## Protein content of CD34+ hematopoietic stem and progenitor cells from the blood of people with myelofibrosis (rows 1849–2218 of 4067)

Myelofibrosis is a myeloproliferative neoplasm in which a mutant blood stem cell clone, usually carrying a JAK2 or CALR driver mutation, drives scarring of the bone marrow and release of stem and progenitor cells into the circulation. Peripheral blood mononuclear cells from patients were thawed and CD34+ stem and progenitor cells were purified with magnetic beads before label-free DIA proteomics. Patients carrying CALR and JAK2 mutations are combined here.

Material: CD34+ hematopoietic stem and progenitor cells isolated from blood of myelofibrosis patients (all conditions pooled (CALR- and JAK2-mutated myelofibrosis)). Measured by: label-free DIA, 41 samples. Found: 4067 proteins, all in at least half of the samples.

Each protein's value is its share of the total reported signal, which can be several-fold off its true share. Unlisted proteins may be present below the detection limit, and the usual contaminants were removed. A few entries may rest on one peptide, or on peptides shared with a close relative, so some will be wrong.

- MMUT, Methylmalonyl-CoA mutase, mitochondrial [P22033]	110 ppm
- SLC7A5, Large neutral amino acids transporter small subunit 1 [Q01650]	110 ppm
- DOCK8, Dedicator of cytokinesis protein 8 [Q8NF50]	110 ppm
- NOP2, 28S rRNA (cytosine(4447)-C(5))-methyltransferase [P46087]	110 ppm
- NUCB1, Nucleobindin-1 [Q02818]	110 ppm
- CORO7, Coronin-7 [P57737]	110 ppm
- CWC15, Spliceosome-associated protein CWC15 homolog [Q9P013]	110 ppm
- MEMO1, Protein MEMO1 [Q9Y316]	110 ppm
- MRPL41, Large ribosomal subunit protein mL41 [Q8IXM3]	110 ppm
- ZFR, Zinc finger RNA-binding protein [Q96KR1]	110 ppm
- MRPL18, Large ribosomal subunit protein uL18m [Q9H0U6]	110 ppm
- GATAD2A, Transcriptional repressor p66-alpha [Q86YP4]	110 ppm
- AGL, Glycogen debranching enzyme [P35573]	110 ppm
- TGOLN2, Trans-Golgi network integral membrane protein 2 [O43493]	110 ppm
- MAVS, Mitochondrial antiviral-signaling protein [Q7Z434]	110 ppm
- SNRPF, Small nuclear ribonucleoprotein F [P62306]	110 ppm
- SERPINA3, Alpha-1-antichymotrypsin [P01011]	110 ppm
- RAB6B, Ras-related protein Rab-6B [Q9NRW1]	110 ppm
- VTA1, Vacuolar protein sorting-associated protein VTA1 homolog [Q9NP79]	110 ppm
- SEC31A, Protein transport protein Sec31A [O94979]	110 ppm
- SRP72, Signal recognition particle subunit SRP72 [O76094]	110 ppm
- SMU1, WD40 repeat-containing protein SMU1 [Q2TAY7]	110 ppm
- TIMM50, Mitochondrial import inner membrane translocase subunit TIM50 [Q3ZCQ8]	110 ppm
- POLR2H, DNA-directed RNA polymerases I, II, and III subunit RPABC3 [P52434]	110 ppm
- SEC61A1, Protein transport protein Sec61 subunit alpha isoform 1 [P61619]	110 ppm
- CAPN2, Calpain-2 catalytic subunit [P17655]	110 ppm
- RNPS1, RNA-binding protein with serine-rich domain 1 [Q15287]	110 ppm
- LAMTOR4, Ragulator complex protein LAMTOR4 [Q0VGL1]	110 ppm
- CYB5R1, NADH-cytochrome b5 reductase 1 [Q9UHQ9]	110 ppm
- CEBPB, CCAAT/enhancer-binding protein beta [P17676]	110 ppm
- LYN, Tyrosine-protein kinase Lyn [P07948]	110 ppm
- FAM136A, Protein FAM136A [Q96C01]	110 ppm
- SNRNP40, U5 small nuclear ribonucleoprotein 40 kDa protein [Q96DI7]	110 ppm
- CD58, Lymphocyte function-associated antigen 3 [P19256]	110 ppm
- FAF2, FAS-associated factor 2 [Q96CS3]	110 ppm
- KRAS, GTPase KRas [P01116]	110 ppm
- RAB8A, Ras-related protein Rab-8A [P61006]	110 ppm
- BDH1, D-beta-hydroxybutyrate dehydrogenase, mitochondrial [Q02338]	110 ppm
- HMGN5, High mobility group nucleosome-binding domain-containing protein 5 [P82970]	110 ppm
- CP, Ceruloplasmin [P00450]	110 ppm
- WDR18, WD repeat-containing protein 18 [Q9BV38]	110 ppm
- HDDC3, Guanosine-3',5'-bis(diphosphate) 3'-pyrophosphohydrolase MESH1 [Q8N4P3]	110 ppm
- ZNF512, Zinc finger protein 512 [Q96ME7]	110 ppm
- TBL1XR1, F-box-like/WD repeat-containing protein TBL1XR1 [Q9BZK7]	110 ppm
- FBP1, Fructose-1,6-bisphosphatase 1 [P09467]	110 ppm
- SMIM24, Small integral membrane protein 24 [O75264]	110 ppm
- HSBP1, Heat shock factor-binding protein 1 [O75506]	110 ppm
- NDUFC2, NADH dehydrogenase [ubiquinone] 1 subunit C2 [O95298]	110 ppm
- TXN2, Thioredoxin, mitochondrial [Q99757]	110 ppm
- INPP4B, Inositol polyphosphate 4-phosphatase type II [O15327]	110 ppm
- PDIA5, Protein disulfide-isomerase A5 [Q14554]	110 ppm
- PARN, Poly(A)-specific ribonuclease PARN [O95453]	110 ppm
- COX7A2L, Cytochrome c oxidase subunit 7A2-like, mitochondrial [O14548]	110 ppm
- MRPL1, Large ribosomal subunit protein uL1m [Q9BYD6]	100 ppm
- SAP30BP, SAP30-binding protein [Q9UHR5]	100 ppm
- CHTOP, Chromatin target of PRMT1 protein [Q9Y3Y2]	100 ppm
- LSM4, U6 snRNA-associated Sm-like protein LSm4 [Q9Y4Z0]	100 ppm
- SEC61B, Protein transport protein Sec61 subunit beta [P60468]	100 ppm
- RAB8B, Ras-related protein Rab-8B [Q92930]	100 ppm
- PTBP3, Polypyrimidine tract-binding protein 3 [O95758]	100 ppm
- DFFA, DNA fragmentation factor subunit alpha [O00273]	100 ppm
- SVIP, Small VCP/p97-interacting protein [Q8NHG7]	100 ppm
- ASPH, Aspartyl/asparaginyl beta-hydroxylase [Q12797]	100 ppm
- MRPS36	100 ppm
- M6PR, Cation-dependent mannose-6-phosphate receptor [P20645]	100 ppm
- SRC, Proto-oncogene tyrosine-protein kinase Src [P12931]	100 ppm
- PRKAR2A, cAMP-dependent protein kinase type II-alpha regulatory subunit [P13861]	100 ppm
- NDUFS8, NADH dehydrogenase [ubiquinone] iron-sulfur protein 8, mitochondrial [O00217]	100 ppm
- LPCAT3, Lysophospholipid acyltransferase 5 [Q6P1A2]	100 ppm
- CD8B2, T-cell surface glycoprotein CD8 beta-2 chain [A6NJW9]	100 ppm
- TXNDC17, Thioredoxin domain-containing protein 17 [Q9BRA2]	100 ppm
- ACYP1, Acylphosphatase-1 [P07311]	100 ppm
- ITPRIP, Inositol 1,4,5-trisphosphate receptor-interacting protein [Q8IWB1]	100 ppm
- MIEN1, Migration and invasion enhancer 1 [Q9BRT3]	100 ppm
- POGLUT1, Protein O-glucosyltransferase 1 [Q8NBL1]	100 ppm
- AGO2, Protein argonaute-2 [Q9UKV8]	100 ppm
- GTPBP4, GTP-binding protein 4 [Q9BZE4]	100 ppm
- DR1, Protein Dr1 [Q01658]	100 ppm
- RPL18A, Large ribosomal subunit protein eL20 [Q02543]	100 ppm
- LIG3, DNA ligase 3 [P49916]	100 ppm
- DHX40, Probable ATP-dependent RNA helicase DHX40 [Q8IX18]	100 ppm
- LMF2, Lipase maturation factor 2 [Q9BU23]	100 ppm
- HMGN4, High mobility group nucleosome-binding domain-containing protein 4 [O00479]	100 ppm
- CISD1, CDGSH iron-sulfur domain-containing protein 1 [Q9NZ45]	100 ppm
- GALNT1, Polypeptide N-acetylgalactosaminyltransferase 1 [Q10472]	100 ppm
- CD2BP2, CD2 antigen cytoplasmic tail-binding protein 2 [O95400]	100 ppm
- MAD1L1, Mitotic spindle assembly checkpoint protein MAD1 [Q9Y6D9]	100 ppm
- EMILIN1, EMILIN-1 [Q9Y6C2]	100 ppm
- ACOT9, Acyl-coenzyme A thioesterase 9, mitochondrial [Q9Y305]	100 ppm
- ERGIC3, Endoplasmic reticulum-Golgi intermediate compartment protein 3 [Q9Y282]	100 ppm
- RNASEH2C, Ribonuclease H2 subunit C [Q8TDP1]	100 ppm
- MRPL43, Large ribosomal subunit protein mL43 [Q8N983]	100 ppm
- CARHSP1, Calcium-regulated heat-stable protein 1 [Q9Y2V2]	100 ppm
- EXOSC6, Exosome complex component MTR3 [Q5RKV6]	100 ppm
- SMARCA4, SWI/SNF-related matrix-associated actin-dependent regulator of chromatin subfamily A member 4 [P51532]	100 ppm
- PITHD1, PITH domain-containing protein 1 [Q9GZP4]	100 ppm
- POGZ, Pogo transposable element with ZNF domain [Q7Z3K3]	100 ppm
- HLA-E, HLA class I histocompatibility antigen, alpha chain E [P13747]	100 ppm
- NUP155, Nuclear pore complex protein Nup155 [O75694]	100 ppm
- BAG5, BAG family molecular chaperone regulator 5 [Q9UL15]	100 ppm
- F5, Coagulation factor V [P12259]	100 ppm
- COPS8, COP9 signalosome complex subunit 8 [Q99627]	100 ppm
- ELAC2, Zinc phosphodiesterase ELAC protein 2 [Q9BQ52]	100 ppm
- SAMD9, Sterile alpha motif domain-containing protein 9 [Q5K651]	100 ppm
- SNX1, Sorting nexin-1 [Q13596]	100 ppm
- TYROBP, TYRO protein tyrosine kinase-binding protein [O43914]	100 ppm
- SNTB1, Beta-1-syntrophin [Q13884]	100 ppm
- ATP13A1, Endoplasmic reticulum transmembrane helix translocase [Q9HD20]	100 ppm
- CLPB, Mitochondrial disaggregase [Q9H078]	100 ppm
- HACD3, Very-long-chain (3R)-3-hydroxyacyl-CoA dehydratase 3 [Q9P035]	100 ppm
- RAB6A, Ras-related protein Rab-6A [P20340]	100 ppm
- GHITM, Growth hormone-inducible transmembrane protein [Q9H3K2]	100 ppm
- FAM120A, Constitutive coactivator of PPAR-gamma-like protein 1 [Q9NZB2]	100 ppm
- LSM3, U6 snRNA-associated Sm-like protein LSm3 [P62310]	100 ppm
- CRELD2, Protein disulfide isomerase CRELD2 [Q6UXH1]	100 ppm
- ATL2, Atlastin-2 [Q8NHH9]	100 ppm
- NQO2, Ribosyldihydronicotinamide dehydrogenase [quinone] [P16083]	100 ppm
- EPB41, Protein 4.1 [P11171]	100 ppm
- UBR7, Putative E3 ubiquitin-protein ligase UBR7 [Q8N806]	100 ppm
- SARS2, Serine--tRNA ligase, mitochondrial [Q9NP81]	100 ppm
- CRYL1, Lambda-crystallin homolog [Q9Y2S2]	100 ppm
- CCDC47, PAT complex subunit CCDC47 [Q96A33]	100 ppm
- MPDU1, Mannose-P-dolichol utilization defect 1 protein [O75352]	100 ppm
- TIMM17B, Mitochondrial import inner membrane translocase subunit Tim17-B [O60830]	100 ppm
- UBE2L6, Ubiquitin/ISG15-conjugating enzyme E2 L6 [O14933]	100 ppm
- ZC3HC1, Zinc finger C3HC-type protein 1 [Q86WB0]	100 ppm
- THOC3, THO complex subunit 3 [Q96J01]	100 ppm
- BAG2, BAG family molecular chaperone regulator 2 [O95816]	100 ppm
- CSTF3, Cleavage stimulation factor subunit 3 [Q12996]	100 ppm
- IFI30, Gamma-interferon-inducible lysosomal thiol reductase [P13284]	99 ppm
- DMAP1, DNA methyltransferase 1-associated protein 1 [Q9NPF5]	99 ppm
- EDC4, Enhancer of mRNA-decapping protein 4 [Q6P2E9]	99 ppm
- ARPC1A, Actin-related protein 2/3 complex subunit 1A [Q92747]	99 ppm
- MAP1S, Microtubule-associated protein 1S [Q66K74]	99 ppm
- SPTLC1, Serine palmitoyltransferase 1 [O15269]	99 ppm
- NFKB1, Nuclear factor NF-kappa-B p105 subunit [P19838]	99 ppm
- MFAP1, Microfibrillar-associated protein 1 [P55081]	99 ppm
- CDKN2AIP, CDKN2A-interacting protein [Q9NXV6]	99 ppm
- CUL3, Cullin-3 [Q13618]	99 ppm
- ADNP, Activity-dependent neuroprotector homeobox protein [Q9H2P0]	99 ppm
- UCHL5, Ubiquitin carboxyl-terminal hydrolase isozyme L5 [Q9Y5K5]	99 ppm
- DDX3X, ATP-dependent RNA helicase DDX3X [O00571]	99 ppm
- INPP5A, Inositol polyphosphate-5-phosphatase A [Q14642]	99 ppm
- ATP8A1, Phospholipid-transporting ATPase IA [Q9Y2Q0]	98 ppm
- DTX3L, E3 ubiquitin-protein ligase DTX3L [Q8TDB6]	98 ppm
- IFI35, Interferon-induced 35 kDa protein [P80217]	98 ppm
- HDLBP, Vigilin [Q00341]	98 ppm
- RPL28, Large ribosomal subunit protein eL28 [P46779]	98 ppm
- POLDIP3, Polymerase delta-interacting protein 3 [Q9BY77]	98 ppm
- GRIPAP1, GRIP1-associated protein 1 [Q4V328]	98 ppm
- CHMP2B, Charged multivesicular body protein 2b [Q9UQN3]	98 ppm
- SNAP29, Synaptosomal-associated protein 29 [O95721]	98 ppm
- ACTR1B, Beta-centractin [P42025]	98 ppm
- TBL3, Transducin beta-like protein 3 [Q12788]	98 ppm
- ALDH3A2, Aldehyde dehydrogenase family 3 member A2 [P51648]	98 ppm
- DCTN6, Dynactin subunit 6 [O00399]	98 ppm
- FKBP8, Peptidyl-prolyl cis-trans isomerase FKBP8 [Q14318]	98 ppm
- PTMS, Parathymosin [P20962]	98 ppm
- IGF2BP2, Insulin-like growth factor 2 mRNA-binding protein 2 [Q9Y6M1]	97 ppm
- NIBAN1, Protein Niban 1 [Q9BZQ8]	97 ppm
- ARRB2, Beta-arrestin-2 [P32121]	97 ppm
- UBLCP1, Ubiquitin-like domain-containing CTD phosphatase 1 [Q8WVY7]	97 ppm
- MYO1F, Unconventional myosin-If [O00160]	97 ppm
- RPAP3, RNA polymerase II-associated protein 3 [Q9H6T3]	97 ppm
- VPS26B, Vacuolar protein sorting-associated protein 26B [Q4G0F5]	97 ppm
- OCIAD1, OCIA domain-containing protein 1 [Q9NX40]	97 ppm
- ELP1, Elongator complex protein 1 [O95163]	97 ppm
- TMEM179B, Transmembrane protein 179B [Q7Z7N9]	97 ppm
- VPS28, Vacuolar protein sorting-associated protein 28 homolog [Q9UK41]	97 ppm
- ACOX1, Peroxisomal acyl-coenzyme A oxidase 1 [Q15067]	97 ppm
- MRPL11, Large ribosomal subunit protein uL11m [Q9Y3B7]	97 ppm
- MRPL13, Large ribosomal subunit protein uL13m [Q9BYD1]	97 ppm
- CNPY3, Protein canopy homolog 3 [Q9BT09]	97 ppm
- IPO9, Importin-9 [Q96P70]	97 ppm
- KPNA3, Importin subunit alpha-4 [O00505]	97 ppm
- LRRTM3, Leucine-rich repeat transmembrane neuronal protein 3 [Q86VH5]	97 ppm
- ATP5MF, ATP synthase F(0) complex subunit f, mitochondrial [P56134]	97 ppm
- VAC14, Protein VAC14 homolog [Q08AM6]	97 ppm
- JAGN1, Protein jagunal homolog 1 [Q8N5M9]	97 ppm
- CUL2, Cullin-2 [Q13617]	97 ppm
- RPS11, Small ribosomal subunit protein uS17 [P62280]	96 ppm
- KLC1, Kinesin light chain 1 [Q07866]	96 ppm
- ADAM10, Disintegrin and metalloproteinase domain-containing protein 10 [O14672]	96 ppm
- TTR, Transthyretin [P02766]	96 ppm
- TRIM22, E3 ubiquitin-protein ligase TRIM22 [Q8IYM9]	96 ppm
- NUP85, Nuclear pore complex protein Nup85 [Q9BW27]	96 ppm
- HAX1, HCLS1-associated protein X-1 [O00165]	96 ppm
- TMEM97, Sigma intracellular receptor 2 [Q5BJF2]	96 ppm
- NUP107, Nuclear pore complex protein Nup107 [P57740]	96 ppm
- HAT1, Histone acetyltransferase type B catalytic subunit [O14929]	96 ppm
- POLR1C, DNA-directed RNA polymerases I and III subunit RPAC1 [O15160]	96 ppm
- ZNF140, Zinc finger protein 140 [P52738]	96 ppm
- SEC16A, Protein transport protein Sec16A [O15027]	96 ppm
- S100A12, Protein S100-A12 [P80511]	96 ppm
- SSH3, Protein phosphatase Slingshot homolog 3 [Q8TE77]	96 ppm
- CTTN, Src substrate cortactin [Q14247]	96 ppm
- TRMT112, Multifunctional methyltransferase subunit TRM112-like protein [Q9UI30]	96 ppm
- TACC3, Transforming acidic coiled-coil-containing protein 3 [Q9Y6A5]	96 ppm
- PPP1R18, Phostensin [Q6NYC8]	96 ppm
- NEK9, Serine/threonine-protein kinase Nek9 [Q8TD19]	95 ppm
- FTSJ3, pre-rRNA 2'-O-ribose RNA methyltransferase FTSJ3 [Q8IY81]	95 ppm
- PABPC4, Polyadenylate-binding protein 4 [Q13310]	95 ppm
- GBE1, 1,4-alpha-glucan-branching enzyme [Q04446]	95 ppm
- CTBP1, C-terminal-binding protein 1 [Q13363]	95 ppm
- DAP3, Small ribosomal subunit protein mS29 [P51398]	95 ppm
- DYSF, Dysferlin [O75923]	95 ppm
- GLG1, Golgi apparatus protein 1 [Q92896]	95 ppm
- COPS3, COP9 signalosome complex subunit 3 [Q9UNS2]	95 ppm
- THOC2, THO complex subunit 2 [Q8NI27]	95 ppm
- GOT1, Aspartate aminotransferase, cytoplasmic [P17174]	95 ppm
- CHIT1, Chitotriosidase-1 [Q13231]	95 ppm
- NT5C2, Cytosolic purine 5'-nucleotidase [P49902]	94 ppm
- CIAO2B, Cytosolic iron-sulfur assembly component 2B [Q9Y3D0]	94 ppm
- PPME1, Protein phosphatase methylesterase 1 [Q9Y570]	94 ppm
- HYPK, Huntingtin-interacting protein K [Q9NX55]	94 ppm
- BRK1, Protein BRICK1 [Q8WUW1]	94 ppm
- IGBP1, Immunoglobulin-binding protein 1 [P78318]	94 ppm
- TACO1, Translational activator of cytochrome c oxidase 1 [Q9BSH4]	94 ppm
- TBC1D15, TBC1 domain family member 15 [Q8TC07]	94 ppm
- ATP6V1C1, V-type proton ATPase subunit C 1 [P21283]	94 ppm
- C5orf51	94 ppm
- ERG, Transcriptional regulator ERG [P11308]	94 ppm
- DIS3, Exosome complex exonuclease RRP44 [Q9Y2L1]	94 ppm
- GABPB1, GA-binding protein subunit beta-1 [Q06547]	94 ppm
- CLPP, ATP-dependent Clp protease proteolytic subunit, mitochondrial [Q16740]	94 ppm
- TLE3, Transducin-like enhancer protein 3 [Q04726]	94 ppm
- UBE2O, (E3-independent) E2 ubiquitin-conjugating enzyme [Q9C0C9]	94 ppm
- ADGRE5, Adhesion G protein-coupled receptor E5 [P48960]	94 ppm
- CCDC90B, Coiled-coil domain-containing protein 90B, mitochondrial [Q9GZT6]	94 ppm
- NUBP1, Cytosolic Fe-S cluster assembly factor NUBP1 [P53384]	94 ppm
- PPIP5K2, Inositol hexakisphosphate and diphosphoinositol-pentakisphosphate kinase 2 [O43314]	93 ppm
- RMDN1, Regulator of microtubule dynamics protein 1 [Q96DB5]	93 ppm
- TACC1, Transforming acidic coiled-coil-containing protein 1 [O75410]	93 ppm
- ILKAP, Integrin-linked kinase-associated serine/threonine phosphatase 2C [Q9H0C8]	93 ppm
- GNAS	93 ppm
- BRD4, Bromodomain-containing protein 4 [O60885]	93 ppm
- EMP3, Epithelial membrane protein 3 [P54852]	93 ppm
- YIPF5, Protein YIPF5 [Q969M3]	93 ppm
- CYBA, Cytochrome b-245 light chain [P13498]	93 ppm
- KDM3B, Lysine-specific demethylase 3B [Q7LBC6]	93 ppm
- FHIP2A, FHF complex subunit HOOK interacting protein 2A [Q5W0V3]	93 ppm
- NCEH1, Neutral cholesterol ester hydrolase 1 [Q6PIU2]	93 ppm
- SMNDC1, Survival of motor neuron-related-splicing factor 30 [O75940]	93 ppm
- PLS1, Plastin-1 [Q14651]	93 ppm
- NEXN, Nexilin [Q0ZGT2]	93 ppm
- HMOX2, Heme oxygenase 2 [P30519]	93 ppm
- C4BPA, C4b-binding protein alpha chain [P04003]	93 ppm
- UQCC2, Ubiquinol-cytochrome c reductase complex assembly factor 2 [Q9BRT2]	93 ppm
- NFYC, Nuclear transcription factor Y subunit gamma [Q13952]	93 ppm
- WDR44, WD repeat-containing protein 44 [Q5JSH3]	92 ppm
- ARMC10, Armadillo repeat-containing protein 10 [Q8N2F6]	92 ppm
- NEDD4L, E3 ubiquitin-protein ligase NEDD4-like [Q96PU5]	92 ppm
- XRCC1, DNA repair protein XRCC1 [P18887]	92 ppm
- KDSR, 3-ketodihydrosphingosine reductase [Q06136]	92 ppm
- SLC25A1, Tricarboxylate transport protein, mitochondrial [P53007]	92 ppm
- UBE3A, Ubiquitin-protein ligase E3A [Q05086]	92 ppm
- POLR2A, DNA-directed RNA polymerase II subunit RPB1 [P24928]	92 ppm
- ELOB, Elongin-B [Q15370]	92 ppm
- EML2, Echinoderm microtubule-associated protein-like 2 [O95834]	92 ppm
- PNKP, Bifunctional polynucleotide phosphatase/kinase [Q96T60]	92 ppm
- MYH11, Myosin-11 [P35749]	92 ppm
- GNAI1, Guanine nucleotide-binding protein G(i) subunit alpha-1 [P63096]	92 ppm
- GMPPA, Mannose-1-phosphate guanylyltransferase regulatory subunit alpha [Q96IJ6]	92 ppm
- ATP2B4, Plasma membrane calcium-transporting ATPase 4 [P23634]	92 ppm
- AP2B1, AP-2 complex subunit beta [P63010]	92 ppm
- RASGRP2, RAS guanyl-releasing protein 2 [Q7LDG7]	91 ppm
- RCN2, Reticulocalbin-2 [Q14257]	91 ppm
- TNFAIP8L2, Tumor necrosis factor alpha-induced protein 8-like protein 2 [Q6P589]	91 ppm
- MAN2B1, Lysosomal alpha-mannosidase [O00754]	91 ppm
- GLUD2, Glutamate dehydrogenase 2, mitochondrial [P49448]	91 ppm
- GNA13, Guanine nucleotide-binding protein subunit alpha-13 [Q14344]	91 ppm
- ANO6, Anoctamin-6 [Q4KMQ2]	91 ppm
- MTM1, Myotubularin [Q13496]	91 ppm
- BCKDHA, 2-oxoisovalerate dehydrogenase subunit alpha, mitochondrial [P12694]	91 ppm
- HACD4, Very-long-chain (3R)-3-hydroxyacyl-CoA dehydratase 4 [Q5VWC8]	91 ppm
- ALG5, Dolichyl-phosphate beta-glucosyltransferase [Q9Y673]	91 ppm
- CWF19L1, CWF19-like protein 1 [Q69YN2]	91 ppm
- VPS11, Vacuolar protein sorting-associated protein 11 homolog [Q9H270]	91 ppm
- PLD3, 5'-3' exonuclease PLD3 [Q8IV08]	91 ppm
- TPRKB, EKC/KEOPS complex subunit TPRKB [Q9Y3C4]	91 ppm
- PDCD11, Protein RRP5 homolog [Q14690]	91 ppm
- SERPINB8, Serpin B8 [P50452]	91 ppm
- MGST3, Glutathione S-transferase 3, mitochondrial [O14880]	91 ppm
- EMC4, ER membrane protein complex subunit 4 [Q5J8M3]	91 ppm
- YBX3, Y-box-binding protein 3 [P16989]	91 ppm
- GEMIN5, Gem-associated protein 5 [Q8TEQ6]	90 ppm
- DYNC1LI1, Cytoplasmic dynein 1 light intermediate chain 1 [Q9Y6G9]	90 ppm
- RIC8A, Chaperone Ric-8A [Q9NPQ8]	90 ppm
- CNOT7, CCR4-NOT transcription complex subunit 7 [Q9UIV1]	90 ppm
- AP3B1, AP-3 complex subunit beta-1 [O00203]	90 ppm
- ZPR1, Zinc finger protein ZPR1 [O75312]	90 ppm
- SMCHD1, Structural maintenance of chromosomes flexible hinge domain-containing protein 1 [A6NHR9]	90 ppm
- PYGM, Glycogen phosphorylase, muscle form [P11217]	90 ppm
- GADD45GIP1, Large ribosomal subunit protein mL64 [Q8TAE8]	90 ppm
- TP53BP1, TP53-binding protein 1 [Q12888]	90 ppm
- EIF4A2, Eukaryotic initiation factor 4A-II [Q14240]	90 ppm
- SMC4, Structural maintenance of chromosomes protein 4 [Q9NTJ3]	89 ppm
- CRNKL1, Crooked neck-like protein 1 [Q9BZJ0]	89 ppm
- DDX21, Nucleolar RNA helicase 2 [Q9NR30]	89 ppm
- CDK5RAP3, CDK5 regulatory subunit-associated protein 3 [Q96JB5]	89 ppm
- PRUNE1, Exopolyphosphatase PRUNE1 [Q86TP1]	89 ppm
- NSDHL, Sterol-4-alpha-carboxylate 3-dehydrogenase, decarboxylating [Q15738]	89 ppm
- DDI2, Protein DDI1 homolog 2 [Q5TDH0]	89 ppm
- GM2A, Ganglioside GM2 activator [P17900]	89 ppm
- MRPL23, Large ribosomal subunit protein uL23m [Q16540]	89 ppm
- GOLM2, Protein GOLM2 [Q6P4E1]	89 ppm
- CDC40, Pre-mRNA-processing factor 17 [O60508]	89 ppm
- EIF2B1, Translation initiation factor eIF2B subunit alpha [Q14232]	89 ppm
- TOMM34, Mitochondrial import receptor subunit TOM34 [Q15785]	89 ppm
- SAR1A, Small COPII coat GTPase SAR1A [Q9NR31]	89 ppm
- VPS25, Vacuolar protein-sorting-associated protein 25 [Q9BRG1]	89 ppm
- SURF1, Surfeit locus protein 1 [Q15526]	89 ppm
- POLD1, DNA polymerase delta catalytic subunit [P28340]	89 ppm
- ATP5MK, ATP synthase F(0) complex subunit k, mitochondrial [Q96IX5]	89 ppm
- IK, Protein Red [Q13123]	89 ppm
- AP1G1, AP-1 complex subunit gamma-1 [O43747]	88 ppm
- UQCR10, Cytochrome b-c1 complex subunit 9 [Q9UDW1]	88 ppm
- FRMPD3, FERM and PDZ domain-containing protein 3 [Q5JV73]	88 ppm
- SUPV3L1, ATP-dependent RNA helicase SUPV3L1, mitochondrial [Q8IYB8]	88 ppm
- FTL, Ferritin light chain [P02792]	88 ppm
- NCAPH, Condensin complex subunit 2 [Q15003]	88 ppm
- RSF1, Remodeling and spacing factor 1 [Q96T23]	88 ppm
- WAPL, Wings apart-like protein homolog [Q7Z5K2]	88 ppm
- CFDP1, Craniofacial development protein 1 [Q9UEE9]	88 ppm
- SZRD1, SUZ RNA-binding domain-containing [Q7Z422]	88 ppm
- MRPL19, Large ribosomal subunit protein bL19m [P49406]	88 ppm
- TPST2, Protein-tyrosine sulfotransferase 2 [O60704]	88 ppm
- RBM33, RNA-binding protein 33 [Q96EV2]	88 ppm
- TAOK3, Serine/threonine-protein kinase TAO3 [Q9H2K8]	88 ppm
- EXOC4, Exocyst complex component 4 [Q96A65]	88 ppm
- RNASET2, Ribonuclease T2 [O00584]	88 ppm
- MRPL46, Large ribosomal subunit protein mL46 [Q9H2W6]	88 ppm
- BRD3, Bromodomain-containing protein 3 [Q15059]	87 ppm
- PCBD2, Pterin-4-alpha-carbinolamine dehydratase 2 [Q9H0N5]	87 ppm
- GCLM, Glutamate--cysteine ligase regulatory subunit [P48507]	87 ppm
- SEC23A, Protein transport protein Sec23A [Q15436]	87 ppm
- ADRM1, Proteasomal ubiquitin receptor ADRM1 [Q16186]	87 ppm
- PPIE, Peptidyl-prolyl cis-trans isomerase E [Q9UNP9]	87 ppm
- TSC22D4, TSC22 domain family protein 4 [Q9Y3Q8]	87 ppm
- RPS23, Small ribosomal subunit protein uS12 [P62266]	87 ppm
- ACBD3, Golgi resident protein GCP60 [Q9H3P7]	87 ppm
- GRAP2, GRB2-related adapter protein 2 [O75791]	87 ppm
- SYNGR2, Synaptogyrin-2 [O43760]	87 ppm
- NDUFS5, NADH dehydrogenase [ubiquinone] iron-sulfur protein 5 [O43920]	87 ppm
- ZC3H11A, Zinc finger CCCH domain-containing protein 11A [O75152]	86 ppm
- GTF3C4, General transcription factor 3C polypeptide 4 [Q9UKN8]	86 ppm
- RAB37, Ras-related protein Rab-37 [Q96AX2]	86 ppm
- PES1, Pescadillo homolog [O00541]	86 ppm
- PIGBOS1, Protein PIGBOS1 [A0A0B4J2F0]	86 ppm
- PCYOX1, Prenylcysteine oxidase 1 [Q9UHG3]	86 ppm
- RAVER1, Ribonucleoprotein PTB-binding 1 [Q8IY67]	86 ppm
- TMEM258, Dolichyl-diphosphooligosaccharide--protein glycosyltransferase subunit TMEM258 [P61165]	86 ppm
- BDH2, Dehydrogenase/reductase SDR family member 6 [Q9BUT1]	86 ppm
- ECI2, Enoyl-CoA delta isomerase 2 [O75521]	86 ppm
- XAB2, Pre-mRNA-splicing factor SYF1 [Q9HCS7]	86 ppm
- TBC1D9B, TBC1 domain family member 9B [Q66K14]	86 ppm
- TTC1, Tetratricopeptide repeat protein 1 [Q99614]	86 ppm
- ARIH1, E3 ubiquitin-protein ligase ARIH1 [Q9Y4X5]	86 ppm
- SLC3A2, Amino acid transporter heavy chain SLC3A2 [P08195]	86 ppm
- RRP1, Ribosomal RNA processing protein 1 homolog A [P56182]	85 ppm
- NUP35, Nucleoporin NUP35 [Q8NFH5]	85 ppm
- CARS2, Probable cysteine--tRNA ligase, mitochondrial [Q9HA77]	85 ppm
- PNPO, Pyridoxine-5'-phosphate oxidase [Q9NVS9]	85 ppm
- RRP9, U3 small nucleolar RNA-interacting protein 2 [O43818]	85 ppm
- CDS2, Phosphatidate cytidylyltransferase 2 [O95674]	85 ppm
- ICAM2, Intercellular adhesion molecule 2 [P13598]	85 ppm
- DCUN1D1, DCN1-like protein 1 [Q96GG9]	85 ppm
- DYNLL2, Dynein light chain 2, cytoplasmic [Q96FJ2]	85 ppm
- FUBP3, Far upstream element-binding protein 3 [Q96I24]	85 ppm
- EXOSC4, Exosome complex component RRP41 [Q9NPD3]	85 ppm